## Rv1377c, Transferase, Mycobacterium tuberculosis

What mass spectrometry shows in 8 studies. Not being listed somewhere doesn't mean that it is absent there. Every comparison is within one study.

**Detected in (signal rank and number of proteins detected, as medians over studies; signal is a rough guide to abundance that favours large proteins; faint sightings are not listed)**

• cultured cells | rank 940 of 2300 (8 studies, middle half 740 to 1200)

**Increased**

• Mycobacterium tuberculosis H37Ra cells grown in 7H9 medium with OADC; corramycin (0.125x MIC, 5 d) vs DMSO: 2.6× (n=4)
• cell lysate of Mycobacterium tuberculosis clinical isolate S169 cultures; acid stress pH 4.5 vs pH 6.5: 1.7× (n=3)